POLE3 DNA polymerase epsilon subunit 3, Homo sapiens (entries 1 to 296 of 592)

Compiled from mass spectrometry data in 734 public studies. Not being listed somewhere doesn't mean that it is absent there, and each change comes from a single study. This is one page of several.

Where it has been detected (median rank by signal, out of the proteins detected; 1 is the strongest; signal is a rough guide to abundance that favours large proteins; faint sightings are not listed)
HEL cells: #440 of 5500 (1 study)
HCT-15 cells: #540 of 5900 (2 studies, 220 to 870)
Flp-In 293 cells: #640 of 7700 (1 study)
NLF cells: #500 of 3600 (1 study)
HEK293 Flp-In cells: #770 of 8400 (1 study)
Burkitt lymphoma tumor: #670 of 4900 (1 study)
MelJuSo cells: #810 of 6700 (1 study)
Merkel cell carcinoma xenograft tumor (Homo sapiens with Mus musculus): #1200 of 11000 (1 study)
OCI cells: #630 of 2900 (1 study)
SK-MEL-239 cells: #820 of 4700 (1 study)
NBL-S cells: #770 of 3900 (1 study)
lymphoma cell lines: #1200 of 9100 (1 study)
HMEC-1 cells: #730 of 3300 (1 study)
HL-60 cells: #940 of 5400 (3 studies, 860 to 2100)
MD55A3 cells: #1200 of 7700 (1 study)
HSC-6 cells: #820 of 3200 (1 study)
HEK293A cells: #960 of 4400 (1 study)
H1299 cells: #1200 of 7300 (3 studies, 740 to 5000)
SCC-25 cells: #860 of 3300 (1 study)
HD-MB03 cells: #1000 of 4300 (2 studies, 820 to 1200)
mammary epithelial and breast cancer cell lines: #1000 of 4300 (1 study)
SK-MEL-147 cells: #1400 of 8000 (1 study)
SK-BR-3 cells: #1000 of 4500 (2 studies, 500 to 1600)
QBI-293 cells: #1300 of 7000 (1 study)
LP-1 cells: #1400 of 8100 (1 study)
BLM cells: #1400 of 7700 (1 study)
CD4+ T cells: #1400 of 7700 (1 study)
OCI-AML3 cells: #1000 of 4100 (3 studies, 450 to 2200)
OVCAR-8 cells: #1300 of 6000 (3 studies, 1200 to 3200)
HEK293T cells (Homo sapiens with Severe acute respiratory syndrome coronavirus 2): #1200 of 5200 (1 study)
OCI-Ly1 cells: #1500 of 7900 (1 study)
head and neck squamous cell carcinoma tumor: #1600 of 9200 (1 study)
EBC-1 cells: #1200 of 5000 (2 studies, 950 to 1500)
A1847 cells: #1200 of 4400 (1 study)
SK-MEL-2 cells: #1400 of 6600 (1 study)
LPS141 cells: #1400 of 6600 (1 study)
SaOS-2 cells: #1300 of 5400 (2 studies, 210 to 2400)
NCI-H1975 cells: #1600 of 7900 (1 study)
OPM-2 cells: #1600 of 8100 (1 study)
BE(2)-C cells: #1300 of 5400 (2 studies, 720 to 1900)
Huh7 xenograft tumor (Homo sapiens with Mus musculus): #1200 of 4400 (1 study)
telencephalic organoids: #1400 of 5900 (1 study)
HGEK-16 gingival keratinocytes (Homo sapiens with Aggregatibacter aphrophilus): #1100 of 3300 (1 study)
PNT1A cells: #1400 of 5300 (1 study)
WPMY-1 cells: #1000 of 3100 (1 study)
HGEK-16 gingival keratinocytes: #1100 of 3100 (1 study)
HCC1937 cells: #1200 of 4100 (1 study)
T-ALL cells: #1300 of 4800 (2 studies, 730 to 1900)
SK-N-BE(2)-C cells: #1300 of 4700 (1 study)
A431 cells: #1500 of 6200 (4 studies, 690 to 2400)
jejunal mucosa: #1600 of 6400 (1 study)
Jurkat cells: #1500 of 5600 (17 studies, middle half 870 to 2200)
diffuse intrinsic pontine glioma cells: #710 of 1200 (1 study)
DAOY cells: #1700 of 7000 (1 study)
HUVEC-CS cells: #1600 of 5900 (1 study)
HGEK-16 gingival keratinocytes (Homo sapiens with Aggregatibacter aphrophilus with Aggregatibacter actinomycetemcomitans): #1200 of 3300 (1 study)
MV4-11 cells: #1700 of 6300 (6 studies, 990 to 2500)
SW480 cells: #1900 of 7900 (5 studies, 1500 to 5300)
iPSC-derived neurons: #1700 of 6300 (2 studies, 1500 to 1900)
MDA-MB-436 cells: #860 of 1600 (1 study)
AC16 cells: #1700 of 6500 (2 studies, 1300 to 2100)
neural progenitor cells: #1900 of 7300 (3 studies, 1000 to 2000)
Panc-1 cells: #1700 of 6200 (6 studies, 1200 to 3600)
Caco-2 cells: #1700 of 5700 (4 studies, 1000 to 4200)
MOLT-4 cells: #1700 of 5600 (2 studies, 1500 to 1900)
OCI-AML2 cells: #1700 of 5200 (2 studies, 1100 to 2200)
HT-29 cells: #2000 of 7500 (5 studies, 1500 to 3900)
H460 cells: #1300 of 3000 (1 study)
SQ20B cells: #1300 of 3200 (1 study)
A549 cells (Homo sapiens with Human adenovirus C serotype 5): #1700 of 5600 (1 study)
Mono-Mac-6 cells: #1800 of 6000 (1 study)
T2 cells: #1600 of 4700 (1 study)
HK-2 cells: #1600 of 4600 (2 studies)
RKO cells: #1800 of 5600 (6 studies, 450 to 3200)
HGEK-16 gingival keratinocytes (Homo sapiens with Aggregatibacter actinomycetemcomitans): #1400 of 3300 (1 study)
double-positive cells: #1800 of 5800 (1 study)
SK-N-BE(2) cells: #1900 of 6600 (2 studies, 1400 to 2400)
U251 cells: #1900 of 6600 (2 studies, 1500 to 2300)
NT2 cells: #1900 of 6100 (2 studies, 880 to 2800)
MCF-7 cells: #1600 of 4600 (24 studies, middle half 1300 to 2300)
Kasumi-1 cells: #1600 of 4500 (3 studies, 1500 to 2400)
MFM223 and MDA-MB-231 cells: #2000 of 6900 (1 study)
synovial fibroblasts: #1100 of 2200 (1 study)
SCaBER cells: #1800 of 5400 (1 study)
OE33 cells: #1700 of 4600 (2 studies, 580 to 2700)
MCF7-TR cells: #880 of 1300 (1 study)
SU-DIPGXIII cells: #1300 of 2600 (1 study)
SEM cells: #2200 of 8100 (1 study)
KYSE-270 cells: #2200 of 8300 (1 study)
hematopoietic stem cells: #1500 of 3500 (1 study)
jejunal enteroids: #2000 of 6700 (1 study)
T24 cells: #1900 of 5700 (3 studies, 1900 to 3200)
MOLM-13 cells: #1900 of 5800 (3 studies, 600 to 2400)
VCaP cells: #2000 of 6300 (2 studies, 1200 to 2700)
HEK293 cells: #2000 of 6400 (39 studies, middle half 1300 to 2500)
JSQ-3 cells: #1500 of 3300 (1 study)
neuroblastoma cells: #1600 of 3800 (1 study)
colorectal cancer organoids: #1700 of 4600 (2 studies, 700 to 2800)
imBMEP-A cells: #1500 of 3500 (1 study)
U2OS cells: #2000 of 6400 (15 studies, middle half 1700 to 3900)
PLB-985 cells: #2000 of 5900 (1 study)
LX-2 cells: #2200 of 7300 (2 studies, 2100 to 2300)
HAP1 cells: #2200 of 7100 (11 studies, middle half 1600 to 2800)
Ramos cells: #1900 of 5500 (4 studies, 950 to 2300)
CD34+ hematopoietic stem/progenitor cells: #2100 of 7000 (1 study)
SNU-387 cells: #2000 of 6300 (2 studies, 1100 to 2900)
KG-1a cells: #2000 of 6000 (1 study)
leukemic stem/progenitor cells: #2300 of 7800 (1 study)
HaCaT cells: #2200 of 7100 (4 studies, 1700 to 2700)
U1 cells (Homo sapiens with Human immunodeficiency virus 1): #2100 of 6400 (1 study)
HEK293T cells: #1900 of 5400 (42 studies, middle half 1300 to 2500)
SW620 cells: #1800 of 5000 (4 studies, 1100 to 5500)
COR-L24 cells: #2400 of 8500 (1 study)
ERα-CALUX cells: #1800 of 4700 (1 study)
neurons: #2000 of 5800 (1 study)
A2780 cells: #2300 of 7300 (3 studies, 840 to 2800)
SK-OV-3 cells: #1100 of 1700 (3 studies, 530 to 2100)
mobilized peripheral blood CD34+ cells: #2400 of 8300 (1 study)
NB4 cells: #2100 of 6000 (1 study)
cancer cell lines: #2200 of 6900 (2 studies)
testis: #2000 of 5700 (1 study)
SUP-T1 cells: #1400 of 2700 (2 studies, 960 to 1800)
OMM2.5 cells: #1600 of 3400 (1 study)
KG-1 cells: #2100 of 6000 (1 study)
VL-17A cells: #2100 of 6100 (1 study)
OVCAR-3 cells: #2100 of 6000 (2 studies, 1400 to 2800)
oral squamous cell carcinoma: #1800 of 4600 (1 study)
RPMI-8226 cells: #2100 of 6200 (2 studies, 1900 to 2400)
monocytes: #1700 of 3900 (1 study)
U937 cells: #2000 of 5400 (6 studies, 1500 to 2900)
H1975 cells: #1500 of 3000 (1 study)
SIG-M5 cells: #2100 of 5800 (1 study)
QH cells: #1600 of 3500 (1 study)
RS4;11 cells: #2100 of 5800 (1 study)
PC-3 cells: #2300 of 6900 (7 studies, 820 to 3800)
NCI-H1650 cells: #1600 of 3300 (1 study)
KMS-34 cells: #1900 of 4700 (1 study)
OCI-AML5 cells: #2100 of 5900 (1 study)
WM239A cells: #2400 of 7200 (1 study)
NT2-D1 cells: #1900 of 4800 (1 study)
BEAS-2B cells: #2000 of 5100 (2 studies, 560 to 3500)
143B cells: #1900 of 4500 (1 study)
H4 neuroglioma cells: #1700 of 3500 (1 study)
A431/CCKBR cells: #1700 of 3500 (1 study)
A549 cells (Homo sapiens with Influenza A virus): #2400 of 7100 (4 studies, 1900 to 4400)
teratoma: #1700 of 3400 (1 study)
colorectal tumor: #2900 of 10000 (1 study)
HepG2 cells: #2400 of 7200 (13 studies, middle half 1900 to 3400)
MIA PaCa-2 cells: #2200 of 6100 (9 studies, middle half 1700 to 2700)
22Rv1 cells: #2200 of 6000 (5 studies, 800 to 2400)
U-87 MG cells: #2500 of 7400 (3 studies, 2000 to 3500)
CD8+ CAR-T cells: #2300 of 6400 (1 study)
K562 cells: #2400 of 6900 (17 studies, middle half 2000 to 3100)
MM6 cells: #2200 of 5900 (1 study)
H9 embryonic stem cells: #2000 of 4600 (1 study)
A549 cells (Homo sapiens with Influenza B virus): #2100 of 5300 (1 study)
bone marrow: #1800 of 3800 (2 studies, 1300 to 2300)
MCF10A cells: #2500 of 7200 (5 studies, 1900 to 3400)
LN-18 cells: #1400 of 2300 (1 study)
articular chondrocytes: #2500 of 7200 (1 study)
DLD-1 cells: #2000 of 4600 (7 studies, 1100 to 2800)
KBM-7 cells: #2600 of 7500 (1 study)
lung tumor: #2400 of 6800 (2 studies, 1700 to 3200)
RD cells: #2600 of 7700 (2 studies, 2200 to 3000)
A549 cells: #2400 of 6300 (22 studies, middle half 1900 to 2900)
ChiPS4 cells: #1800 of 3900 (1 study)
blastocyst: #2300 of 5800 (1 study)
HaCaT cells (Homo sapiens with Human alphaherpesvirus 1): #2300 of 5800 (1 study)
RPTEC/TERT1 cells: #1900 of 4000 (1 study)
T cells: #1800 of 3700 (3 studies, 800 to 2200)
glioblastoma cells: #2500 of 7200 (3 studies, 1000 to 6800)
prostate cancer cells: #2700 of 8400 (2 studies, 2100 to 3400)
hTERT RPE-1 cells: #2600 of 7800 (2 studies, 2400 to 2900)
T-REx-293 cells: #2500 of 7100 (2 studies, 2000 to 3100)
C1R cells: #1400 of 2200 (1 study)
EOL-1 cells: #2300 of 5900 (1 study)
SK-MEL-28 cells: #2600 of 7000 (2 studies, 1900 to 3200)
MDA-MB-231 cells: #2100 of 4700 (30 studies, middle half 1600 to 2500)
OMM2.3 cells: #1800 of 3300 (1 study)
MEG-01 cells: #2600 of 7300 (2 studies, 1700 to 3600)
GAMG cells: #2700 of 7400 (1 study)
HCT116 cells: #2300 of 5700 (28 studies, middle half 1900 to 2900)
acute myeloid leukemia cells: #2000 of 4300 (1 study)
H441 cells: #2700 of 7700 (2 studies, 2300 to 3200)
LM2 cells: #2700 of 7400 (1 study)
THP-1 cells: #2200 of 5000 (12 studies, middle half 1500 to 2300)
MCF7 and T47D cells: #2700 of 7400 (1 study)
vertebra: #2400 of 5700 (1 study)
A549 cells (Homo sapiens with Severe acute respiratory syndrome coronavirus 2): #2000 of 4100 (4 studies, 1400 to 2400)
peripheral blood leukocytes: #2000 of 4100 (1 study)
frontal lobe: #1700 of 3000 (1 study)
CD34+ bone marrow cells: #2000 of 4100 (1 study)
RERF-LC-KJ cells: #1800 of 3300 (1 study)
SCC61 cells: #1800 of 3300 (1 study)
NCI-H2030 cells: #2400 of 5600 (2 studies, 1700 to 3000)
PeTa cells: #1900 of 3700 (1 study)
ML-2 cells: #2400 of 5800 (1 study)
T47D cells: #2000 of 3800 (5 studies, 730 to 2200)
CCRF-CEM cells: #1900 of 3600 (1 study)
cultured cancer cells: #2900 of 8300 (1 study)
SW1463 cells: #3000 of 8600 (1 study)
LGG275 astrocytoma cells: #2400 of 5300 (1 study)
MM.1S cells: #2400 of 5600 (8 studies, middle half 1500 to 2800)
1BR3-hTERT cells: #2800 of 7400 (1 study)
PANC-1 and stellate cell co-culture: #1500 of 2200 (1 study)
A375R cells: #2400 of 5600 (1 study)
lung adenocarcinoma cells: #2700 of 7100 (2 studies, 1000 to 4500)
LUHMES cells: #2200 of 4700 (2 studies, 2000 to 2500)
HPB-ALL cells: #1900 of 3200 (1 study)
AML cells: #2500 of 6000 (3 studies, 1000 to 3800)
HEL92.1.7 cells: #2500 of 5800 (1 study)
Caco-2 cells (Homo sapiens with Severe acute respiratory syndrome coronavirus 2): #2300 of 4900 (3 studies, 2000 to 4200)
melanoma cells: #2600 of 6100 (2 studies, 2100 to 3000)
THP-1 cells (Homo sapiens with Semliki Forest virus): #2300 of 4900 (1 study)
Mast97 cells: #3100 of 8700 (1 study)
BT-474 cells: #2600 of 6100 (3 studies, 2300 to 2800)
iPS cells: #2800 of 7100 (2 studies, 2700 to 2900)
kidney organoids: #2000 of 3500 (1 study)
brainstem organoids: #1800 of 3000 (1 study)
germinal vesicle oocytes: #2600 of 6000 (1 study)
293T cells: #2500 of 5400 (2 studies, 1800 to 3200)
peripheral blood AML blasts: #2500 of 5500 (1 study)
monocyte-derived macrophages: #2700 of 6300 (2 studies, 2200 to 3100)
HMy2.C1R cells: #3000 of 7700 (1 study)
SNU-C5 cells (Homo sapiens with Escherichia coli): #3200 of 9100 (1 study)
SK-N-BE(2) cells (Homo sapiens with Human alphaherpesvirus 3): #2500 of 5600 (1 study)
MRC-5 cells: #2300 of 4700 (2 studies, 820 to 3900)
WaGa cells (Homo sapiens with Merkel cell polyomavirus): #2200 of 4200 (1 study)
SUM159PT cells: #2600 of 6000 (4 studies, 2000 to 3300)
H4 cells: #2400 of 5100 (1 study)
IMR-32 cells: #1900 of 3200 (1 study)
SeAx cells: #2000 of 3500 (1 study)
OE19 cells: #2000 of 3200 (1 study)
HT-1080 cells: #2400 of 5000 (5 studies, 1700 to 5000)
WM-266-4 cells: #1700 of 2500 (1 study)
peripheral blood leukemia cells: #2600 of 5600 (3 studies, 2500 to 2600)
LOUCY cells: #2100 of 3600 (1 study)
A549-ACE2 cells: #2600 of 5700 (3 studies, 1500 to 3400)
AC16 cells (Homo sapiens with Severe acute respiratory syndrome coronavirus 2): #2300 of 4400 (1 study)
NCI-H292 cells: #2700 of 6000 (1 study)
colon organoids: #3000 of 7500 (1 study)
iPSC-derived microglia: #2800 of 6500 (1 study)
SNU-C5 cells: #3200 of 8000 (1 study)
induced pluripotent stem cells: #3100 of 7700 (12 studies, middle half 2100 to 3400)
MDA-MB-468 cells: #2900 of 6700 (3 studies, 2000 to 7100)
A549-ACE2 cells (Homo sapiens with Severe acute respiratory syndrome-related coronavirus): #2700 of 5700 (1 study)
Huh7 cells: #3100 of 7500 (6 studies, 1500 to 5000)
RPE1 cells: #2000 of 3000 (3 studies, 1800 to 2000)
A375 cells: #2800 of 6000 (13 studies, middle half 2300 to 2900)
Ishikawa cells: #2600 of 5400 (2 studies, 1800 to 3500)
HUVEC: #2900 of 6500 (3 studies, 2100 to 3600)
SU.86.86 cells: #3200 of 7900 (1 study)
PL-21 cells: #2700 of 5700 (1 study)
neural stem cells: #3300 of 8400 (2 studies, 3000 to 3600)
MAST109 cells: #3400 of 8700 (1 study)
OKF6/TERT1 cells: #2300 of 4100 (1 study)
EGI-1 cells: #2800 of 5800 (1 study)
NB1 cells: #3300 of 8300 (2 studies, 2200 to 4500)
Hs 578T cells: #2700 of 5600 (2 studies, 2700 to 2800)
SKOV3-IP1 cells: #2900 of 6300 (1 study)
Expi293F cells: #2100 of 3400 (1 study)
microglia: #3100 of 7200 (1 study)
SH-SY5Y cells: #3200 of 7500 (12 studies, middle half 2100 to 4000)
CHME3 cells: #2300 of 3800 (1 study)
293T cells (Homo sapiens with Severe acute respiratory syndrome coronavirus 2): #3200 of 7600 (1 study)
LM3 cells: #2700 of 5300 (1 study)
pancreatic cancer cells: #2900 of 6300 (1 study)
low-grade serous ovarian carcinoma cell lines: #2800 of 5500 (1 study)
embryonic stem cells: #3400 of 8100 (4 studies, 1200 to 3500)
LNCaP cells: #3000 of 6600 (3 studies, 2800 to 4500)
iPSC-derived neuronal cells: #3300 of 7600 (1 study)
KARPAS-45 cells: #2200 of 3400 (1 study)
AMO-1 cells: #2400 of 3900 (2 studies, 1200 to 3500)
Ewing sarcoma xenograft tumors (Homo sapiens with Mus musculus): #2800 of 5600 (1 study)
BJ-5ta cells: #3000 of 6400 (1 study)
DU145 cells: #3000 of 6200 (2 studies, 1700 to 4200)
AML blasts: #2900 of 5800 (2 studies, 2600 to 3200)
A549-ACE2 cells (Homo sapiens with Severe acute respiratory syndrome coronavirus 2): #2900 of 5700 (3 studies, 1400 to 3500)
N/TERT keratinocytes: #2600 of 4700 (1 study)
SW1990 cells: #3200 of 7000 (1 study)
SD-1 cells: #2900 of 5700 (1 study)
NALM-6 cells: #3400 of 8100 (1 study)
ovarian tumor: #3400 of 8100 (2 studies, 3400 to 3500)
OECM-1 cells: #3100 of 6700 (1 study)
JeKo-1 cells: #2800 of 5500 (1 study)
CuFi-5 cells: #2300 of 3700 (1 study)
PEER cells: #2200 of 3400 (1 study)
fibroblasts: #3300 of 7500 (2 studies, 1900 to 4800)
HMC3 cells: #3500 of 8100 (2 studies, 3000 to 3900)
dermal fibroblasts: #2900 of 5700 (3 studies, 2300 to 3300)
1321N1 cells: #4000 of 11000 (1 study)
bladder cancer cell lines: #2700 of 4900 (1 study)
activated CD4+ T cells: #2300 of 3400 (1 study)
dermal microvascular endothelial cells: #3200 of 6700 (2 studies, 2900 to 3500)
HSB-2 cells: #2300 of 3300 (1 study)
memory T cells: #2900 of 5500 (1 study)